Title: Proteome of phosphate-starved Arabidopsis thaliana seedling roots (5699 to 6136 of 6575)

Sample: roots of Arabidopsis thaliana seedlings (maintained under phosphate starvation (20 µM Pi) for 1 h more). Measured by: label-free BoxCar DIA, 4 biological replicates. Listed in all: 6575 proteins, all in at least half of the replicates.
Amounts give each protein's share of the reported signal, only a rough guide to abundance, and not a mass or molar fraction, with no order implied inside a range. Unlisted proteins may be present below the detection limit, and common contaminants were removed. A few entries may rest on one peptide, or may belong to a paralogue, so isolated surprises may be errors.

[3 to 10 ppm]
gene	protein name
ABCB21	ABC transporter B family member 21
ABCC10	ABC transporter C family member 10
ACT	Agmatine coumaroyltransferase
ADT3	Arogenate dehydratase 3, chloroplastic
ALMT9	Aluminum-activated malate transporter 9
APG	GDSL esterase/lipase APG
ARC6	Protein ACCUMULATION AND REPLICATION OF CHLOROPLASTS 6, chloroplastic
ARPN	Basic blue protein
At1g02270	Uncharacterized calcium-binding protein At1g02270
At1g03210	Uncharacterized protein
At1g04900	Protein arginine methyltransferase NDUFAF7
At1g05087	Dentin sialophosphoprotein
AT1G06460.1	
At1g06720	P-loop containing nucleoside triphosphate hydrolases superfamily protein
AT1G07030.1	
At1g09500	AT1G09500 protein
At1g10380	non-specific serine/threonine protein kinase
At1g13410	Tetratricopeptide repeat (TPR)-like superfamily protein
At1g14390	Probable LRR receptor-like serine/threonine-protein kinase At1g14390
At1g14820	AT1G14820 protein
At1g15370	Coatomer subunit zeta
At1g15870	Mitochondrial glycoprotein family protein
At1g16270	Putative Ser/Thr protein kinase
AT1G17100.1	
At1g20540	Transducin/WD40 repeat-like superfamily protein
At1g23960	UPF0725 protein At1g23960
At1g27900	Probable pre-mRNA-splicing factor ATP-dependent RNA helicase DEAH4
At1g28670	GDSL esterase/lipase At1g28670
At1g30300	(thale cress) hypothetical protein
At1g30820	CTP synthase
At1g31850	Probable methyltransferase PMT20
At1g33811	GDSL esterase/lipase At1g33811
At1g42440	At1g42440/F7F22_7
At1g43690	Uncharacterized protein At1g43690
At1g48200	At1g48200
At1g49520	SWIB complex BAF60b domain-containing protein
At1g51830	non-specific serine/threonine protein kinase
At1g59600	ZCW7
At1g65010	Putative WEB family protein At1g65010, chloroplastic
At1g67320	Probable DNA primase large subunit
At1g71070	At1g71070/F23N20_6
AT1G71190.1	
At1g78860	EP1-like glycoprotein 4
At1g80170	Probable polygalacturonase At1g80170
At2g02400	NAD(P)-binding Rossmann-fold superfamily protein
At2g03270	DNA helicase
At2g11000	Uncharacterized protein At2g11000
At2g15240	At2g15240/F15A23.2
At2g18630	UPF0496 protein At2g18630
At2g19400	non-specific serine/threonine protein kinase
At2g20960	PEARLI 4 protein
At2g22620	rhamnogalacturonan endolyase
At2g22795	Uncharacterized protein
At2g26340	Expressed protein
At2g27900	AT2G27900 protein
At2g30695	peptidylprolyl isomerase
At2g33840	Tyrosine--tRNA ligase 1, cytoplasmic
At2g37540	NAD(P)-binding Rossmann-fold superfamily protein
At2g37680	Glucose-induced degradation-like protein
At2g38695	Transmembrane protein
At2g38840	Putative guanylate binding protein
AT2G45730.1	
At2g46100	(thale cress) hypothetical protein
At2g47850	Zinc finger CCCH domain-containing protein 32
At3g04490	Exportin-4
At3g04710	(thale cress) hypothetical protein
At3g05050	(thale cress) hypothetical protein
At3g05180	GDSL esterase/lipase At3g05180
At3g05940	At3g05940
AT3G07060.1	
At3g07660	Flocculation protein (DUF1296)
At3g08650	Putative zinc transporter At3g08650
At3g08740	Elongation factor P (EF-P) family protein
At3g08840	D-alanine-D-alanine ligase family
At3g10980	(thale cress) hypothetical protein
At3g12130	Zinc finger CCCH domain-containing protein 36
At3g13224	Uncharacterized protein At3g13224
At3g13410	2-C-methyl-D-erythritol 4-phosphate cytidylyltransferase
At3g13990	GBF-interacting protein 1 N-terminal domain-containing protein
At3g17160	At3g17160
At3g17365	S-adenosyl-L-methionine-dependent methyltransferases superfamily protein
At3g19080	SWIB complex BAF60b domain-containing protein
At3g21300	Uncharacterized protein At3g21300
At3g27390	Uncharacterized membrane protein At3g27390
At3g27950	GDSL esterase/lipase At3g27950
At3g29185	Uncharacterized protein At3g29185
At3g44810	Putative F-box/LRR-repeat protein At3g44810
At3g47070	Uncharacterized protein At3g47070
At3g49725	GTP-binding protein At3g49725, chloroplastic
At3g50400	GDSL esterase/lipase At3g50400
At3g54290	At3g54290
At3g54760	Dentin sialophosphoprotein-like protein
At3g57570	ARM repeat superfamily protein
At3g59780	Rhodanese/Cell cycle control phosphatase superfamily protein
AT3G61980.1	
At3g63540	Thylakoid lumenal 19 kDa protein, chloroplastic
At4g04670	tRNA wybutosine-synthesizing protein 2/3/4
At4g14930	(thale cress) hypothetical protein
At4g15545	Uncharacterized protein At4g15545
At4g15955	Alpha/beta-Hydrolases superfamily protein
At4g18230	UDP-N-acetylglucosamine transferase subunit ALG14
At4g18810	NAD(P)-binding Rossmann-fold superfamily protein
At4g19610	Nucleotide/nucleic acid binding protein
At4g24160	1-acylglycerol-3-phosphate O-acyltransferase
AT4G32210.1	
At4g33110	S-adenosyl-L-methionine-dependent methyltransferases superfamily protein
AT4G37370.1	
At4g38410	At4g38410
At4g40042	Signal peptidase complex subunit 1
At5g01230	Putative tRNA (cytidine(32)/guanosine(34)-2'-O)-methyltransferase
AT5G06260.1	
At5g10320	ATP synthase subunit B
At5g13720	Uncharacterized protein At5g13720
At5g14500	glucose-6-phosphate 1-epimerase
At5g22580	Stress-response A/B barrel domain-containing protein At5g22580
At5g24740	VPS13-like protein
At5g25820	Exostosin family protein
At5g35735	Cytochrome b561 and DOMON domain-containing protein At5g35735
At5g41870	At5g41870
At5g45275	Major facilitator superfamily protein
AT5G47680.1	
At5g47840	Adenylate kinase 2, chloroplastic
At5g49530	SIN-like family protein
At5g51520	(thale cress) hypothetical protein
At5g58190	YTH domain-containing family protein
At5g64400	(thale cress) hypothetical protein
At5g66810	CTLH domain-containing protein
ATJ3	Chaperone protein dnaJ 3
BCB	Blue copper protein
BG2	Glucan endo-1,3-beta-glucosidase, acidic isoform
BSK2	Serine/threonine-protein kinase BSK2
BZIP18	bZIP transcription factor 18
CAMTA4	Calmodulin-binding transcription activator 4
CAMTA6	Calmodulin-binding transcription activator 6
CBSDUF7	DUF21 domain-containing protein At1g47330
CDKC-1/CDKC-2	Cyclin-dependent kinase C-1
CEL1	Endoglucanase 8
CEN	Protein CENTRORADIALIS-like
CENH3	Histone H3-like centromeric protein CENH3
CEP3	KDEL-tailed cysteine endopeptidase CEP3
CK1	Probable choline kinase 1
CKA2	Casein kinase II subunit alpha-2
CKL8	Casein kinase 1-like protein 8
CML23	Probable calcium-binding protein CML23
CML25	Probable calcium-binding protein CML25
CRPK1	Cold-responsive protein kinase 1
CS26	S-sulfo-L-cysteine synthase (O-acetyl-L-serine-dependent), chloroplastic
CSLC4	Xyloglucan glycosyltransferase 4
CSP3	Cold shock domain-containing protein 3
CTPA2	Carboxyl-terminal-processing peptidase 2, chloroplastic
CXE13	Probable carboxylesterase 13
CYB561C	Probable transmembrane ascorbate ferrireductase 3
CYP71A18/CYP71A12	Cytochrome P450 71A18
CYP97A3	Protein LUTEIN DEFICIENT 5, chloroplastic
DMP2	Protein DMP2
EB1B	Microtubule-associated protein RP/EB family member 1B
EMB2001	GTP-binding protein At2g22870
ERABP1	Auxin-binding protein 1
EXL5	Protein EXORDIUM-like 5
FAD7	sn-2 acyl-lipid omega-3 desaturase (ferredoxin), chloroplastic
FAS4	ATP-dependent RNA helicase DEAH13
FGT1	Protein FORGETTER 1
FH1/FH5	Formin-like protein 1
FKBP65	Peptidyl-prolyl cis-trans isomerase FKBP65
FREE1	Protein FREE1
FY	Flowering time control protein FY
GCL1	LanC-like protein GCL1
GEK1	D-aminoacyl-tRNA deacylase
GGR	Heterodimeric geranylgeranyl pyrophosphate synthase small subunit, chloroplastic
GLCAT14B	Beta-glucuronosyltransferase GlcAT14B
GNA1	Glucosamine 6-phosphate N-acetyltransferase
GRP23	Pentatricopeptide repeat-containing protein At1g10270
GSTF5	Glutathione S-transferase F5
GTF2H2	General transcription factor IIH subunit 2
HIPP05	Heavy metal-associated isoprenylated plant protein 5
HMGCL	Hydroxymethylglutaryl-CoA lyase, mitochondrial
HPTG1	Hydroxyproline O-galactosyltransferase HPGT1
HXK3	Hexokinase-3
ICR2	Interactor of constitutive active ROPs 2, chloroplastic
ICS1	Isochorismate synthase 1, chloroplastic
IQM3	IQ domain-containing protein IQM3
ISPE	4-diphosphocytidyl-2-C-methyl-D-erythritol kinase, chloroplastic
JMJ22	Arginine-specific demethylase JMJ22
JOX3	Jasmonate-induced oxygenase 3
KAKU4	Protein KAKU4
KINB2	SNF1-related protein kinase regulatory subunit beta-2
LARP1C	La-related protein 1C
LIP1	Small GTPase LIP1
LLP	Lectin-like protein
LRX5	Leucine-rich repeat extensin-like protein 5
LRX6	Leucine-rich repeat extensin-like protein 6
LSF1	Phosphoglucan phosphatase LSF1, chloroplastic
LSM1A	Sm-like protein LSM1A
LUH	Transcriptional corepressor LEUNIG_HOMOLOG
MED20A	Mediator of RNA polymerase II transcription subunit 20a
MOS11	Protein MODIFIER OF SNC1 11
MOT2	Molybdate transporter 2
MPC1	Mitochondrial pyruvate carrier 1
MSL10	Mechanosensitive ion channel protein 10
MSSP2	Monosaccharide-sensing protein 2
MUR3	Xyloglucan galactosyltransferase MUR3
NATA1	L-ornithine N5-acetyltransferase NATA1
ND4	NADH-ubiquinone oxidoreductase chain 4
NEET	CDGSH iron-sulfur domain-containing protein NEET
NERD	Zinc finger CCCH domain-containing protein 19
NPF7.2	Protein NRT1/ PTR FAMILY 7.2
NRPB8B	DNA-directed RNA polymerases II, IV and V subunit 8B
NUDT6	Nudix hydrolase 6
P67	Pentatricopeptide repeat-containing protein At4g16390, chloroplastic
PABN2	Polyadenylate-binding protein 2
PAE5	Pectin acetylesterase 5
PAO	Pheophorbide a oxygenase, chloroplastic
PAP20	Probable purple acid phosphatase 20
PAPS4	Nuclear poly(A) polymerase 4
PARG2	Probable poly(ADP-ribose) glycohydrolase 2
PBL1	Probable serine/threonine-protein kinase PBL1
PCMP-H66	Pentatricopeptide repeat-containing protein At2g15690, mitochondrial
PDLP8	Plasmodesmata-located protein 8
PDP1	PWWP domain-containing protein 1
PEN1	Arabidiol synthase
PER51	Peroxidase 51
PER62	Peroxidase 62
PERK13	Proline-rich receptor-like protein kinase PERK13
PGM	Phosphoglycerate mutase-like protein
PHOT1	Phototropin-1
PHT2-1	Inorganic phosphate transporter 2-1, chloroplastic
PLIM2B	LIM domain-containing protein PLIM2b
PME51	Probable pectinesterase/pectinesterase inhibitor 51
PNSB2	Photosynthetic NDH subunit of subcomplex B 2, chloroplastic
POLIA	DNA polymerase I A, chloroplastic/mitochondrial
PPD3	PsbP domain-containing protein 3, chloroplastic
PPD6	PsbP domain-containing protein 6, chloroplastic
PRA1E	PRA1 family protein E
PRFB1	Peptide chain release factor PrfB1, chloroplastic
PSA3	Photosystem I assembly factor PSA3, chloroplastic
PTAC5	Protein disulfide isomerase pTAC5, chloroplastic
PUX1	Plant UBX domain-containing protein 1
PVA13	Vesicle-associated protein 1-3
RABA4C	Ras-related protein RABA4c
RABG3D	Ras-related protein RABG3d
RANBPM	Ran-binding protein M homolog
RGLG3	E3 ubiquitin-protein ligase RGLG3
RH22	DEAD-box ATP-dependent RNA helicase 22
RH29	Putative DEAD-box ATP-dependent RNA helicase 29
RHON1	Rho-N domain-containing protein 1, chloroplastic
RLK7	Receptor-like protein kinase 7
RPL13	Large ribosomal subunit protein uL13c
rpl22	Large ribosomal subunit protein uL22c
RPL29	Large ribosomal subunit protein uL29c
RPL31A/RPL31B	Large ribosomal subunit protein eL31z
RPL4	Large ribosomal subunit protein uL4c
rpoC1	DNA-directed RNA polymerase subunit beta'
RPP3A	Large ribosomal subunit protein P3z
RPP8	Disease resistance protein RPP8
RPS1	Small ribosomal subunit protein bS1c
RPS16-1	Small ribosomal subunit protein bS16cy
RWA4/RWA1	Protein REDUCED WALL ACETYLATION 4
SBT1.5	Subtilisin-like protease SBT1.5
SCPL22	Serine carboxypeptidase-like 22
SCPL40	Serine carboxypeptidase-like 40
SCPL50	Serine carboxypeptidase-like 50
SDN3	Small RNA degrading nuclease 3
SEC16B	Protein transport protein SEC16B homolog
SHM7	Serine hydroxymethyltransferase 7
SKI3	Tetratricopeptide repeat protein SKI3
SLP2	Shewanella-like protein phosphatase 2
SMO2-1	Methylsterol monooxygenase 2-1
SOBIR1	Leucine-rich repeat receptor-like serine/threonine/tyrosine-protein kinase SOBIR1
SP1	E3 ubiquitin-protein ligase SP1
SRL1	Pre-mRNA splicing factor SR-like 1
SSRP1	FACT complex subunit SSRP1
SUC2	Sucrose transport protein SUC2
SUC3	Sucrose transport protein SUC3
SUMO2	Small ubiquitin-related modifier 2
SWO1	Protein SWOLLEN 1
TADA	tRNA(adenine(34)) deaminase, chloroplastic
TBR	Protein trichome birefringence
TET7	Tetraspanin-7
THI1	Thiamine thiazole synthase, chloroplastic
TOM2AH1	Tetraspanin-20
TOUSLED	Serine/threonine-protein kinase TOUSLED
TPS19	Terpenoid synthase 19
UEV1C	Ubiquitin-conjugating enzyme E2 variant 1C
UGT92A1	UDP-glycosyltransferase 92A1
WDR5A	COMPASS-like H3K4 histone methylase component WDR5A
XGD1	Xylogalacturonan beta-1,3-xylosyltransferase
XTH31	Xyloglucan endotransglucosylase/hydrolase protein 31

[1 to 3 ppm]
gene	protein name
ABCG11	ABC transporter G family member 11
ACT2	Actin-2
ADF4	Actin-depolymerizing factor 4
ADPG2	Polygalacturonase ADPG2
AERO1	Endoplasmic reticulum oxidoreductin-1
ALS3	Protein ALUMINUM SENSITIVE 3
APC6	Anaphase-promoting complex subunit 6
APY7	Probable apyrase 7
ASHR2	Histone-lysine N-methyltransferase ASHR2
AT1G03110.1	
At1g06650	1-aminocyclopropane-1-carboxylate oxidase homolog 3
At1g08050	T6D22.13
At1g09800	tRNA pseudouridine synthase
At1g11330	G-type lectin S-receptor-like serine/threonine-protein kinase At1g11330
At1g12800	Uncharacterized protein At1g12800
At1g14160	CASP-like protein 1A1
At1g25375	Metallo-hydrolase/oxidoreductase superfamily protein
At1g50060	Pathogenesis-related protein 1
At1g51860	Probable LRR receptor-like serine/threonine-protein kinase At1g51860
At1g53880	Translation initiation factor eIF2B subunit alpha
At1g63310	Uncharacterized protein At1g63310
At1g67325	RanBP2-type zinc finger protein At1g67325
At1g71810	Uncharacterized aarF domain-containing protein kinase At1g71810, chloroplastic
At1g74300	Alpha/beta-Hydrolases superfamily protein
At2g03140	Alpha/beta-Hydrolases superfamily protein
At2g17695	UPF0548 protein At2g17695
At2g19090	DUF630 family protein (DUF630 and DUF632)
At2g20820	Expressed protein
At2g24990	Serine/threonine-protein kinase RIO1
At2g25670	(thale cress) hypothetical protein
At2g32630	Pentatricopeptide repeat-containing protein At2g32630
At2g38580	Mitochondrial ATP synthase D chain-related protein
At2g39670	Radical SAM superfamily protein
At2g39750	Probable methyltransferase PMT11
At2g44510	Protein BCCIP homolog
At2g45640	Histone deacetylase complex subunit SAP18
At3g05900	Uncharacterized protein
At3g07030	Alba DNA/RNA-binding protein
At3g07140	GPI transamidase component Gpi16 subunit family protein
At3g15450	Aluminum induced protein with YGL and LRDR motifs
At3g17300	(thale cress) hypothetical protein
At3g17520	Late embryogenesis abundant protein (LEA) family protein
At3g49400	Transducin/WD40 repeat-like superfamily protein
At4g01110	Late embryogenesis abundant hydroxyproline-rich glycoprotein family protein
At4g03120	U1 small nuclear ribonucleoprotein C
At4g09760	Probable choline kinase 3
At4g12170	Thioredoxin superfamily protein
At4g13550	Uncharacterized protein At4g13550
AT4G15820.1	
At4g18460	D-aminoacyl-tRNA deacylase
At4g19450	Major facilitator superfamily protein
At4g22235	Defensin-like protein 95
At4g24730	Manganese-dependent ADP-ribose/CDP-alcohol diphosphatase
At4g37660	AT4g37660/F19F18_150
At4g38370	Phosphoglycerate mutase family protein
At5g03700	PAN domain-containing protein At5g03700
AT5G08450.1	
AT5G11860.1	
At5g12220	Uncharacterized protein At5g12220
At5g18190	Putative casein kinase
At5g19130	GPI transamidase component family protein / Gaa1-like family protein
At5g42470	BRISC and BRCA1-A complex member 2
AT5G47860.1	
At5g49770	Probable leucine-rich repeat receptor-like protein kinase At5g49770
At5g51960	(thale cress) hypothetical protein
At5g53620	DUF7725 domain-containing protein
At5g63280	(thale cress) hypothetical protein
At5g64650	50S ribosomal protein L17
At5g65685	starch synthase
ATPD	ATP synthase subunit delta, chloroplastic
B3GALT5/GALT31A/B3GALT8/…	Probable beta-1,3-galactosyltransferase 5
BAG4	BAG family molecular chaperone regulator 4
BHLH7/LRL1/UNE12/…	Transcription factor bHLH7
CBSDUFCH1	Putative DUF21 domain-containing protein At3g13070, chloroplastic
CCR4-1	Carbon catabolite repressor protein 4 homolog 1
CML24	Calcium-binding protein CML24
CRD	12S seed storage protein CRD
CRWN2	Protein CROWDED NUCLEI 2
CST	Probable serine/threonine-protein kinase CST
CYCT1-4/CYCT1-5	Cyclin-T1-4
DEG15	Glyoxysomal processing protease, glyoxysomal
DEK1	DEK domain-containing chromatin-associated protein 1
EHD2	EH domain-containing protein 2
EP3	Endochitinase EP3
EXA1	Protein ESSENTIAL FOR POTEXVIRUS ACCUMULATION 1
FATA2	Oleoyl-acyl carrier protein thioesterase 2, chloroplastic
FLN2	Fructokinase-like 2, chloroplastic
FTSHI5	Probable inactive ATP-dependent zinc metalloprotease FTSHI 5, chloroplastic
FTSZ2-1	Cell division protein FtsZ homolog 2-1, chloroplastic
GLCAT14A	Beta-glucuronosyltransferase GlcAT14A
GLUTRBP	Glutamyl-tRNA reductase-binding protein, chloroplastic
GRIK1/GRIK2	Serine/threonine-protein kinase GRIK1
HCF173	Protein HIGH CHLOROPHYLL FLUORESCENCE PHENOTYPE 173, chloroplastic
IDN2	Protein INVOLVED IN DE NOVO 2
IOS1	LRR receptor-like serine/threonine-protein kinase IOS1
IQD31	Protein IQ-DOMAIN 31
KIN1	Stress-induced protein KIN1
KPHMT2	3-methyl-2-oxobutanoate hydroxymethyltransferase 2, mitochondrial
KU70	ATP-dependent DNA helicase 2 subunit KU70
LCD	L-cysteine desulfhydrase
LCKB2	Sphingoid long-chain bases kinase 2, mitochondrial
MAP3KE2/M3KE1	MAP3K epsilon protein kinase 2
MO1	Monooxygenase 1
NPR4	Regulatory protein NPR4
NUP35	Nuclear pore complex protein NUP35
OFUT29	O-fucosyltransferase 29
OFUT31	O-fucosyltransferase 31
PAP25	Purple acid phosphatase 25
PCMP-H17	Pentatricopeptide repeat-containing protein At5g44230
PDLP3	Plasmodesmata-located protein 3
PEX11D	Peroxisomal membrane protein 11D
PEX6	Peroxisomal ATPase PEX6
PME31	Pectinesterase 31
PNSL4	Photosynthetic NDH subunit of lumenal location 4, chloroplastic
PRMT12	Probable protein arginine N-methyltransferase 1.2
PUX8	Plant UBX domain-containing protein 8
PXMT1	Paraxanthine methyltransferase 1
RAD50	DNA repair protein RAD50
RFS4	Probable galactinol--sucrose galactosyltransferase 4
RH39	DEAD-box ATP-dependent RNA helicase 39
RH42	DEAD-box ATP-dependent RNA helicase 42
RPL17B	Large ribosomal subunit protein uL22y
RPS13B	Small ribosomal subunit protein uS15y
RTNLB6	Reticulon-like protein B6
SAC3C	SAC3 family protein C
SAC8	Phosphoinositide phosphatase SAC8
SCPL12	Serine carboxypeptidase-like 12
SCPL30	Putative serine carboxypeptidase-like 30
SCPL4	Serine carboxypeptidase-like 4
SDR3b	Short-chain dehydrogenase reductase 3b
SGR2	Phospholipase SGR2
SKIP4	F-box/kelch-repeat protein SKIP4
SS2	Starch synthase 2, chloroplastic/amyloplastic
STR11	Rhodanese-like domain-containing protein 11, chloroplastic
SUVH3	Histone-lysine N-methyltransferase, H3 lysine-9 specific SUVH3
SYT4	Synaptotagmin-4
TAF6	Transcription initiation factor TFIID subunit 6
TBL21	Protein trichome birefringence-like 21
TGD3	Protein TRIGALACTOSYLDIACYLGLYCEROL 3, chloroplastic
TIC62	Protein TIC 62, chloroplastic
TOPP6	Serine/threonine-protein phosphatase PP1 isozyme 6
TSO2	Ribonucleoside-diphosphate reductase small chain C
UBN1	Ubinuclein-1
UMK1	Probable UMP-CMP kinase 1
WDL4	Protein WVD2-like 4
WPP2	WPP domain-containing protein 2
XLG2	Extra-large guanine nucleotide-binding protein 2
XRN4	5'-3' exoribonuclease 4
YAO	U3 snoRNP-associated protein-like YAO
ZFN1	Zinc finger CCCH domain-containing protein 33
ZIP4	Zinc transporter 4, chloroplastic